**PHT1-6 (Probable inorganic phosphate transporter 1-6), Arabidopsis thaliana [Q9ZWT3]**

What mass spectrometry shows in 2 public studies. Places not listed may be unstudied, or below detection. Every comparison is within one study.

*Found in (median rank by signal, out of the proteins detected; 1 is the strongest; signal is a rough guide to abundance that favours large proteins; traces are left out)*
  mature pollen | rank 1100 of 3700 (1 study)
  cultured cells | rank 1600 of 3500 (1 study)

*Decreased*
  phosphate vs phosphate-starved — Arabidopsis thaliana suspension cell cultures — quantified only in starved (n=4)
  phosphite vs phosphate-starved — Arabidopsis thaliana suspension cell cultures — 6.2-fold (n=4)